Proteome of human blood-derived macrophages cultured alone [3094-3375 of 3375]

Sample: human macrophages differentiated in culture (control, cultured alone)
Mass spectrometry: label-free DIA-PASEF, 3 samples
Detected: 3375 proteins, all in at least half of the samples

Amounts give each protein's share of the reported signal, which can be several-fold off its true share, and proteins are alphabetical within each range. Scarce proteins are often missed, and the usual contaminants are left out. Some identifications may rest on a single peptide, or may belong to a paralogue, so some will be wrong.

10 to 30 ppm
gene	accession
AGO2	Q9UKV8
ALG10/ALG10B	Q5BKT4
AP3S1	Q92572
ARHGEF10L	Q9HCE6
ARSB	P15848
ARSD	P51689
ATPAF1	Q5TC12
BTAF1	O14981
CCNY	Q8ND76
CIRBP	Q14011
COQ9	O75208
CROT	Q9UKG9
CUL5	Q93034
CYP4V2	Q6ZWL3
DBN1	Q16643
DOHH	Q9BU89
DYNLT3	P51808
EMC7	Q9NPA0
EXOSC5	Q9NQT4
FCGR2A	P12318
FIS1	Q9Y3D6
FMNL2	Q96PY5
GALNT6	Q8NCL4
HIF1AN	Q9NWT6
IFIT5	Q13325
ITGB5	P18084
LAMB2	P55268
LAS1L	Q9Y4W2
LGALS8	O00214
LIG1	P18858
LRSAM1	Q6UWE0
MAN2B2	Q9Y2E5
MEAK7	Q6P9B6
MRPL23	Q16540
MRPS14	O60783
MRRF	Q96E11
MTX3	Q5HYI7
MX2	P20592
NDUFA8	P51970
PCIF1	Q9H4Z3
PDCD1LG2	Q9BQ51
PITPNC1	Q9UKF7
PON2	Q15165
Q8NBF4	Q8NBF4
RAPGEF6	Q8TEU7
RMDN1	Q96DB5
RWDD4	Q6NW29
SEC61G	P60059
SFT2D2	O95562
SIN3A	Q96ST3
SIRPA	P78324
SLC25A25	Q6KCM7
SLC25A52/SLC25A51	Q3SY17
SLC33A1	O00400
SLC7A7	Q9UM01
SNX17	Q15036
SNX20	Q7Z614
SPPL2A	Q8TCT8
TAOK1/TAOK2	Q7L7X3
TELO2	Q9Y4R8
TM6SF1	Q9BZW5
TMEM41A	Q96HV5
TMUB2	Q71RG4
TOM1L2	Q6ZVM7
TOR2A	Q5JU69
TRMT1	Q9NXH9
UBE2O	Q9C0C9
UCHL1	P09936
USE1	Q9NZ43
USP25	Q9UHP3
USP4	Q13107

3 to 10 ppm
gene	accession
ABHD17C	Q6PCB6
ABHD2	P08910
ADSL	P30566
AMFR	Q9UKV5
ANAPC1	Q9H1A4
ANKHD1	Q8IWZ3
ANKMY1	Q9P2S6
ANP32E	Q9BTT0
AP4S1	Q9Y587
ARMC8	Q8IUR7
ASAP1	Q9ULH1
ASMTL	O95671
ATG2A	Q2TAZ0
AZGP1	P25311
B3GALT6	Q96L58
BNIP2	Q12982
BRCC3	P46736
BUD31	P41223
BYSL	Q13895
C3AR1	Q16581
CAPN7	Q9Y6W3
CCZ1B/CCZ1	P86790
CDA	P32320
CDC40	O60508
CDH9	Q9ULB4
CHID1	Q9BWS9
CHMP2A	O43633
CHMP4B	Q9H444
CHTOP	Q9Y3Y2
CLU	P10909
CMIP	Q8IY22
CNBP	P62633
CNNM3	Q8NE01
CNOT2	Q9NZN8
COG3	Q96JB2
COL1A1	P02452
COMMD3	Q9UBI1
COQ6	Q9Y2Z9
COX15	Q7KZN9
COX20	Q5RI15
CRYBG1	Q9Y4K1
CSGALNACT2	Q8N6G5
CYCS	P99999
CYP51A1	Q16850
DCTPP1	Q9H773
DDX39B	Q13838
DDX47	Q9H0S4
DHX57	Q6P158
DIS3	Q9Y2L1
DKC1	O60832
EHBP1L1	Q8N3D4
EIF4B	P23588
ELOC	Q15369
ELP1	O95163
EMC4	Q5J8M3
ENG	P17813
EXOC6B	Q9Y2D4
EXOSC10	Q01780
EXOSC3	Q9NQT5
FBXO22	Q8NEZ5
FBXO4	Q9UKT5
FGD4	Q96M96
FNTB	P49356
GASK1B	Q6UWH4
GLRX	P35754
GLYR1	Q49A26
GOLT1B	Q9Y3E0
GORASP2	Q9H8Y8
GPAA1	O43292
GUF1	Q8N442
HAPLN1/HAPLN3	P10915
HDAC10	Q969S8
HDAC3	O15379
HDAC6	Q9UBN7
HDGFL2	Q7Z4V5
HNRNPA0	Q13151
HSD17B8	Q92506
IKBKE	Q14164
IKBKG	Q9Y6K9
IMP3	Q9NV31
INTS2	Q9H0H0
IRF2BPL	Q9H1B7
JAGN1	Q8N5M9
KCTD21/KCTD1	Q4G0X4
KRI1	Q8N9T8
LACC1	Q8IV20
LCK	P06239
LCMT1	Q9UIC8
LEMD3	Q9Y2U8
LMBR1L/LMBR1	Q6UX01
LMBRD2	Q68DH5
LRRC8C	Q8TDW0
MCUB	Q9NWR8
MED23	Q9ULK4
MMUT	P22033
MON1B	Q7L1V2
MPHOSPH8	Q99549
MPZL1	O95297
MRE11	P49959
MRPL39	Q9NYK5
MT-ND5	P03915
MTFMT	Q96DP5
MYBBP1A	Q9BQG0
NALCN	Q8IZF0
NELFB	Q8WX92
NOC4L	Q9BVI4
NPEPL1	Q8NDH3
NT5DC2	Q9H857
NUDT9	Q9BW91
OPTN	Q96CV9
OSBPL11	Q9BXB4
OSBPL9	Q96SU4
OSGEPL1	Q9H4B0
PARG	Q86W56
PDF	Q9HBH1
PDS5B	Q9NTI5
PES1	O00541
PIP4K2B	P78356
PLS3	P13797
PMP2/FABP4	P02689
PNKD	Q8N490
POLR2H	P52434
POP7	O75817
PPP4R1	Q8TF05
PRKACB	P22694
PRKAR2B	P31323
PRPS2	P11908
PSMB5	P28074
PTGFRN	Q9P2B2
PUDP	Q08623
PURB	Q96QR8
QRICH1	Q2TAL8
RAB24	Q969Q5
RABGGTB	P53611
RANBP3	Q9H6Z4
RASA3	Q14644
RELCH	Q9P260
RFC3	P40938
RNASEL	Q05823
RNF130	Q86XS8
RNF149	Q8NC42
RNF40	O75150
RPAP3	Q9H6T3
RPS24	P62847
RPS6KB1	P23443
RPTOR	Q8N122
SAMD9L	Q8IVG5
SCAMP4	Q969E2
SCLY	Q96I15
SEPHS1	P49903
SKAP1	Q86WV1
SLC9A6	Q92581
SMARCE1	Q969G3
SMG9	Q9H0W8
SNRPE	P62304
SPG11	Q96JI7
SQSTM1	Q13501
STAB1	Q9NY15
STK39	Q9UEW8
SUN1	O94901
TARBP1	Q13395
TBC1D10B	Q4KMP7
TCAF2	A6NFQ2
TENM2	Q9NT68
TEX2	Q8IWB9
TGFBRAP1	Q8WUH2
TGOLN2	O43493
THAP5	Q7Z6K1
THNSL1	Q8IYQ7
TIMM29	Q9BSF4
TMCO1	Q9UM00
TMEM230	Q96A57
TNIK	Q9UKE5
TOP1	P11387
TOP2A	P11388
TP53BP1	Q12888
TPCN2	Q8NHX9
TRIP11	Q15643
TSC2	P49815
TUBGCP2	Q9BSJ2
UBAP2L	Q14157
UQCC1	Q9NVA1
VPS41	P49754
WASH6P	Q9NQA3
WDR5	P61964
YIPF5	Q969M3
ZDHHC5	Q9C0B5
ZNF799/ZNF442/ZNF443	Q96GE5
ZSWIM8	A7E2V4

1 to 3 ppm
gene	protein_id
ACTR10	Q9NZ32
AHCTF1	Q8WYP5
ARMH3	Q5T2E6
ASNS	P08243
BDH2	Q9BUT1
CELF1	Q92879
CLEC2B	Q92478
CNPY3	Q9BT09
CREBBP	Q92793
IFT122	Q9HBG6
LEPROT	O15243
MAN2A2	P49641
MS4A6A	Q9H2W1
NISCH	Q9Y2I1
PLIN2	Q99541
POF1B	Q8WVV4
PPTC7	Q8NI37
PXN	P49023
RMND5A	Q9H871
SIL1	Q9H173
SLC12A7	Q9Y666
TRAPPC10	P48553